**MurR/RpiR family transcriptional regulator (SAOUHSC_02589) in Staphylococcus aureus**

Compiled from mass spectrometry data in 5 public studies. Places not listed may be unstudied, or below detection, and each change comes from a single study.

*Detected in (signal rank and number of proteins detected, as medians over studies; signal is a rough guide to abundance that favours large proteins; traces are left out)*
  cultured cells; #1000 of 1600 (3 studies, 710 to 1100)

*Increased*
  ciprofloxacin-resistant Staphylococcus aureus (strain NCTC 8325 background) | A549 cell infection environment vs TSB medium | 3.4x (n=3)
  ciprofloxacin-sensitive Staphylococcus aureus (strain NCTC 8325 background) | A549 cell infection environment vs TSB medium | 4.6x (n=3)

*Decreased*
  Staphylococcus aureus USA300 JE2 strains grown in Mueller-Hinton broth | monensin-resistant mutant 2 vs susceptible parent strain | 1.3x (n=2)
  Staphylococcus aureus USA300 JE2 strains grown in Mueller-Hinton broth | monensin-resistant mutant 3 vs susceptible parent strain | 3.1x (n=2)
  Staphylococcus aureus USA300 JE2 strains grown in Mueller-Hinton broth | monensin-resistant mutant 4 vs susceptible parent strain | 1.3x (n=2)
  Staphylococcus aureus NCTC 8325 cultures in exponential growth phase | 0.39 µM I16 vs DMSO, exponential phase | 2.1x (n=3)
  Staphylococcus aureus NCTC 8325 cultures in exponential growth phase | 3.13 µM I16 vs DMSO, exponential phase | 7.9x (n=3)